CHIR99021 and the secretome of human bone marrow stromal cells

Human bone marrow-derived multipotent stromal cells were treated for 24 hours in serum-free medium with CHIR99021 or left untreated, and the conditioned medium was concentrated and compared. CHIR99021 inhibits glycogen synthase kinase 3 (GSK3), which stabilises beta-catenin and so activates canonical Wnt signalling. The study examined these secretomes as candidate treatments for autoimmune diabetes in NOD mice.

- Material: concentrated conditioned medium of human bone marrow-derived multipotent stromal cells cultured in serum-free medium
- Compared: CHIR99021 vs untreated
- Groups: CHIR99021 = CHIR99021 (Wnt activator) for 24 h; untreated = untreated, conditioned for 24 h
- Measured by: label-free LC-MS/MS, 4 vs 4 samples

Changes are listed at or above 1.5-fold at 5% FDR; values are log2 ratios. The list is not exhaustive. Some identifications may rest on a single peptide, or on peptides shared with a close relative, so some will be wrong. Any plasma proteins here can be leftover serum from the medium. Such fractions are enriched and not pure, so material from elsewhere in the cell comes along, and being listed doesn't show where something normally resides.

Of 3532 proteins compared, 104 were higher and 117 lower in “CHIR99021” than in “untreated”.

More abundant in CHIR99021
Histone H2A type 1 (H2AC11/H2AC18/H2AC20/…): +1.8; Tsukushi (TSKU): +1.6; Histone H1.2 (H1-2/H1-3/H1-4): +1.6; A disintegrin and metalloproteinase with thrombospondin motifs 14 (ADAMTS14): +1.6; DNA repair protein XRCC4 (XRCC4): +1.5; Glycogen synthase kinase-3 beta (GSK3B/GSK3A): +1.5; tRNA (guanine(26)-N(2))-dimethyltransferase (TRMT1): +1.5; Histone H3.2 (H3C15/H3-3A/H3C1/…): +1.4; Serine incorporator 5 (SERINC5): +1.4; Histone H2B type 2-E (H2BC21/H2BC19P/H2BC11/…): +1.4; NADH dehydrogenase [ubiquinone] 1 alpha subcomplex subunit 2 (NDUFA2): +1.3; Histone H4 (H4C1): +1.3; Semaphorin-3A (SEMA3A): +1.3; Histone H2B type 1-D (H2BC5/H2BC13/H2BC21/…): +1.3; Transforming growth factor beta-2 proprotein (TGFB2): +1.2; Histone H1.5 (H1-5): +1.2; Bone morphogenetic protein 2 (BMP2): +1.2; rRNA 2'-O-methyltransferase fibrillarin (FBL): +1.2; Protein transport protein Sec61 subunit beta (SEC61B): +1.1.
Prostaglandin E synthase (PTGES): +1.1; Protocadherin gamma-C5 (PCDHGC5): +1.1; Protein FAM3C (FAM3C): +1.1; Syndecan-1 (SDC1): +1.1; Replication protein A 70 kDa DNA-binding subunit (RPA1): +1.0; Leukemia inhibitory factor (LIF): +1.0; Ras-related protein Rab-5A (RAB5A): +1.0; Protocadherin gamma-A9 (PCDHGA9/PCDHGA11): +1.0; Protein DEK (DEK): +1.0; Dolichyl-diphosphooligosaccharide--protein glycosyltransferase subunit STT3A (STT3A): +1.0; Electron transfer flavoprotein subunit alpha, mitochondrial (ETFA): +1.0; Protein transport protein Sec61 subunit alpha isoform 2 (SEC61A2/SEC61A1): +1.0; D-3-phosphoglycerate dehydrogenase (PHGDH): +1.0; Solute carrier family 38 member 10 (SLC38A10): +1.0; Zinc finger CCCH domain-containing protein 15 (ZC3H15): +1.0; Protein jagged-1 (JAG1): +1.0; Importin subunit alpha-1 (KPNA2): +1.0; Tumor necrosis factor receptor superfamily member 1A (TNFRSF1A): +1.0; Leucine-rich repeat-containing protein 59 (LRRC59): +1.0.
Serine/arginine-rich splicing factor 11 (SRSF11): +0.9; U6 snRNA-associated Sm-like protein LSm7 (LSM7): +0.9; Large ribosomal subunit protein eL31 (RPL31): +0.9; ATP-binding cassette sub-family F member 1 (ABCF1): +0.9; N(6)-adenine-specific methyltransferase METTL4 (METTL4): +0.9; Histone H2A type 2-B (H2AC21/H2AX/H2AC1): +0.9; Beta-1,4-galactosyltransferase 5 (B4GALT5): +0.9; Amino acid transporter heavy chain SLC3A2 (SLC3A2): +0.9; Semaphorin-5A (SEMA5A): +0.9; NEDD8-conjugating enzyme Ubc12 (UBE2M): +0.9; Dynein axonemal heavy chain 8 (DNAH8): +0.9; Adenine phosphoribosyltransferase (APRT): +0.8; Cytosolic iron-sulfur assembly component 2B (CIAO2B): +0.8; WD repeat-containing protein 82 (WDR82): +0.8; Peptidyl-prolyl cis-trans isomerase H (PPIH): +0.8; Large ribosomal subunit protein eL19 (RPL19): +0.8; Secretogranin-2 (SCG2): +0.8; ATP-binding cassette sub-family E member 1 (ABCE1): +0.8; Thioredoxin domain-containing protein 15 (TXNDC15): +0.8.
Ephrin-B2 (EFNB2): +0.8; Adaptin ear-binding coat-associated protein 1 (NECAP1): +0.8; Neurotrimin (NTM): +0.8; Eukaryotic translation initiation factor 6 (EIF6): +0.8; NAD(P)H dehydrogenase [quinone] 1 (NQO1): +0.8; Prohibitin-2 (PHB2): +0.8; Mth938 domain-containing protein (AAMDC): +0.8; RNA-binding protein 12 (RBM12): +0.8; Protocadherin gamma-A12 (PCDHGA12): +0.7; Large ribosomal subunit protein eL43 (RPL37A/RPL37AP8): +0.7; Casein kinase II subunit beta (CSNK2B): +0.7; Tax1-binding protein 3 (TAX1BP3): +0.7; GMP synthase [glutamine-hydrolyzing] (GMPS): +0.7; Layilin (LAYN): +0.7; Probable ATP-dependent RNA helicase DDX17 (DDX17): +0.7; F-box only protein 22 (FBXO22): +0.7; U6 snRNA-associated Sm-like protein LSm6 (LSM6): +0.7; T-cell immunomodulatory protein (ITFG1): +0.7; Glucosamine 6-phosphate N-acetyltransferase (GNPNAT1): +0.7.
5'-3' exoribonuclease 2 (XRN2): +0.7; Splicing factor U2AF 65 kDa subunit (U2AF2): +0.7; Hepatocyte growth factor receptor (MET): +0.7; Heterogeneous nuclear ribonucleoprotein U-like protein 2 (HNRNPUL2): +0.7; Acyl-protein thioesterase 1 (LYPLA1): +0.7; Protocadherin Fat 1 (FAT1): +0.7; Syndecan-4 (SDC4): +0.7; Olfactomedin-like protein 2B (OLFML2B): +0.7; C-1-tetrahydrofolate synthase, cytoplasmic (MTHFD1): +0.7; Aflatoxin B1 aldehyde reductase member 2 (AKR7A2): +0.7; N-acetylneuraminate-9-phosphate synthase (NANS): +0.6; Small ribosomal subunit protein eS4, Y isoform 1 (RPS4Y1): +0.6; Glyceraldehyde-3-phosphate dehydrogenase (GAPDH): +0.6; Heat shock-related 70 kDa protein 2 (HSPA2): +0.6; SUMO-activating enzyme subunit 1 (SAE1): +0.6; Protein Dr1 (DR1): +0.6; Small ribosomal subunit protein uS7 (RPS5): +0.6; Non-selective voltage-gated ion channel VDAC1 (VDAC1): +0.6; Dipeptidyl peptidase 1 (CTSC): +0.6.
Stanniocalcin-2 (STC2): +0.6; Legumain (LGMN): +0.6; Signal-regulatory protein gamma (SIRPG/SIRPA/SIRPB1): +0.6; Apoptosis inhibitor 5 (API5): +0.6; Eukaryotic initiation factor 4A-III (EIF4A3): +0.6; Translocon-associated protein subunit alpha (SSR1): +0.6; Large ribosomal subunit protein eL22 (RPL22): +0.6; Nuclear protein localization protein 4 homolog (NPLOC4): +0.6; Heterogeneous nuclear ribonucleoprotein U (HNRNPU): +0.6.

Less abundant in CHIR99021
Mitochondrial proton/calcium exchanger protein (LETM1): -3.1; Fibroblast growth factor 7 (FGF7): -2.5; E3 SUMO-protein ligase PIAS4 (PIAS4): -2.1; Tropomodulin-2 (TMOD2): -1.8; CCN family member 2 (CCN2): -1.7; Transmembrane 4 L6 family member 1 (TM4SF1): -1.7; Microfibril-associated glycoprotein 4 (MFAP4): -1.6; Beta-1,3-N-acetylglucosaminyltransferase lunatic fringe (LFNG): -1.5; UDP-GalNAc:beta-1,3-N-acetylgalactosaminyltransferase 1 (B3GALNT1): -1.5; Matrix Gla protein (MGP): -1.4; Nucleolar and spindle-associated protein 1 (NUSAP1): -1.4; Complement C1r subcomponent (C1R): -1.3; Extracellular matrix protein 2 (ECM2): -1.3; Cerebral cavernous malformations 2 protein (CCM2): -1.2; Alpha-1-antichymotrypsin (SERPINA3): -1.1; Pentraxin-related protein PTX3 (PTX3): -1.1; Zinc finger protein 565 (ZNF565): -1.1; Collagen alpha-1(I) chain (COL1A1): -1.1; Collagen alpha-1(III) chain (COL3A1): -1.1; Unconventional myosin-Vb (MYO5B): -1.1; Follistatin (FST): -1.1; Sushi, von Willebrand factor type A, EGF and pentraxin domain-containing protein 1 (SVEP1): -1.1; Nidogen-2 (NID2): -1.0; DENN domain-containing protein 10 (DENND10/DENND10P1): -1.0; Stromal cell-derived factor 1 (CXCL12): -1.0; Nucleotide-binding oligomerization domain-containing protein 1 (NOD1): -1.0; Sushi, nidogen and EGF-like domain-containing protein 1 (SNED1): -1.0; Hemicentin-1 (HMCN1): -1.0; DCN1-like protein 3 (DCUN1D3): -1.0; Protein Z-dependent protease inhibitor (SERPINA10): -0.9.
Astrocytic phosphoprotein PEA-15 (PEA15): -0.9; Pigment epithelium-derived factor (SERPINF1): -0.9; Angiopoietin-related protein 6 (ANGPTL6/ANGPTL2): -0.9; Phospholipid transfer protein (PLTP): -0.9; Agrin (AGRN): -0.9; Zinc finger protein 367 (ZNF367): -0.9; Receptor-type tyrosine-protein phosphatase U (PTPRU): -0.9; Collagen alpha-2(I) chain (COL1A2): -0.9; Beta-1,4-glucuronyltransferase 1 (B4GAT1): -0.9; Peripherin (PRPH): -0.9; Chitinase-3-like protein 1 (CHI3L1): -0.9; CCN family member 1 (CCN1): -0.9; Soluble scavenger receptor cysteine-rich domain-containing protein SSC5D (SSC5D): -0.9; Peroxidasin homolog (PXDN): -0.9; Tumor necrosis factor-inducible gene 6 protein (TNFAIP6): -0.9; Angiopoietin-related protein 4 (ANGPTL4): -0.8; High mobility group nucleosome-binding domain-containing protein 4 (HMGN4/HMGN2): -0.8; Fibromodulin (FMOD): -0.8; Lactadherin (MFGE8): -0.8; Prostaglandin-H2 D-isomerase (PTGDS): -0.8; von Willebrand factor A domain-containing protein 1 (VWA1): -0.8; Heterogeneous nuclear ribonucleoprotein A/B (HNRNPAB): -0.8; Urokinase-type plasminogen activator (PLAU): -0.8; Inactive glycosyltransferase 25 family member 3 (CERCAM): -0.8; Inactive serine protease PAMR1 (PAMR1): -0.8; Afamin (AFM): -0.8; Hyaluronan synthase 3 (HAS3/HAS2): -0.8; Secreted frizzled-related protein 1 (SFRP1): -0.8; Transmembrane glycoprotein NMB (GPNMB): -0.8; Insulin (INS/INS-IGF2): -0.8.
Complement factor B (CFB): -0.8; Growth arrest-specific protein 6 (GAS6): -0.8; Complement C1s subcomponent (C1S): -0.8; Integral membrane protein 2B (ITM2B): -0.8; Fibulin-1 (FBLN1): -0.8; Hepatocyte growth factor (HGF): -0.8; Procollagen C-endopeptidase enhancer 1 (PCOLCE): -0.8; Biotinidase (BTD): -0.8; Extracellular serine/threonine protein kinase FAM20C (FAM20C): -0.8; EGF-like repeat and discoidin I-like domain-containing protein 3 (EDIL3): -0.7; Nidogen-1 (NID1): -0.7; Retinoic acid receptor responder protein 1 (RARRES1): -0.7; Fibronectin (FN1): -0.7; Serine protease 23 (PRSS23): -0.7; Apolipoprotein E (APOE): -0.7; Thrombospondin-3 (THBS3): -0.7; Hyaluronan and proteoglycan link protein 1 (HAPLN1): -0.7; Protein FAM180A (FAM180A): -0.7; Laminin subunit alpha-1 (LAMA1): -0.7; C-type lectin domain family 11 member A (CLEC11A): -0.7; Laminin subunit beta-1 (LAMB1): -0.7; Protein NDNF (NDNF): -0.7; Reticulocalbin-1 (RCN1): -0.7; EMILIN-1 (EMILIN1): -0.7; Laminin subunit alpha-3 (LAMA3): -0.7; Protein S100-A10 (S100A10): -0.7; Plasma protease C1 inhibitor (SERPING1): -0.7; Reticulocalbin-3 (RCN3): -0.7; Laminin subunit alpha-4 (LAMA4): -0.7; Beta-2-syntrophin (SNTB2): -0.7.
Pappalysin-1 (PAPPA): -0.7; Laminin subunit beta-2 (LAMB2): -0.7; Vascular endothelial growth factor C (VEGFC): -0.7; Ferritin heavy chain (FTH1): -0.7; Transforming growth factor beta-1 proprotein (TGFB1): -0.6; Sodium-dependent phosphate transporter 1 (SLC20A1): -0.6; Cystatin-SN (CST1/CST2/CST4): -0.6; Collagen alpha-1(XIV) chain (COL14A1): -0.6; Lumican (LUM): -0.6; Glia-derived nexin (SERPINE2): -0.6; Interleukin-6 (IL6): -0.6; Thymidine kinase 2, mitochondrial (TK2): -0.6; N-acetyllactosaminide beta-1,3-N-acetylglucosaminyltransferase 2 (B3GNT2): -0.6; Metalloproteinase inhibitor 3 (TIMP3): -0.6; Death-associated protein 1 (DAP): -0.6; Nucleophosmin (NPM1): -0.6; Clusterin (CLU): -0.6; Beta-2-microglobulin (B2M): -0.6; Biglycan (BGN): -0.6; Autotaxin (ENPP2): -0.6; Serpin H1 (SERPINH1): -0.6; Sushi repeat-containing protein SRPX (SRPX): -0.6; Vitamin K-dependent protein S (PROS1): -0.6; Desmin (DES): -0.6; Repulsive guidance molecule B (RGMB): -0.6; Peptidyl-prolyl cis-trans isomerase FKBP14 (FKBP14): -0.6; Collagen alpha-2(IV) chain (COL4A2): -0.6.

With CHIR99021, TGF-beta2, BMP2, LIF, semaphorin 3A and Tsukushi rise, while CCN2 (CTGF), FGF7, CXCL12 and matrix proteins such as collagens I and III, matrix Gla protein and nidogen-2 fall. Core and linker histones rise together, which in conditioned medium points to release from damaged or dying cells rather than active secretion. GSK3, the drug's direct target, is also higher in the medium.